# XP_001928380.1 (acetyl-CoA acetyltransferase, cytosolic) in Sus scrofa

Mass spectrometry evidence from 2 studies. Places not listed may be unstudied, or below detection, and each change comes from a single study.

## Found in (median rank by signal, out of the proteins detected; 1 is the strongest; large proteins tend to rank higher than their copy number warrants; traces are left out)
• muscle satellite cells | rank 1400 of 2700 (1 study)
• skeletal muscle (thigh) | rank 1200 of 1700 (1 study)
• skeletal muscle | rank 1300 of 2100 (1 study)

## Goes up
• differentiated vs proliferating, DMD [satellite cells isolated from skeletal muscle of 3-day-old pigs and expanded in culture]: 2.4x (n=4)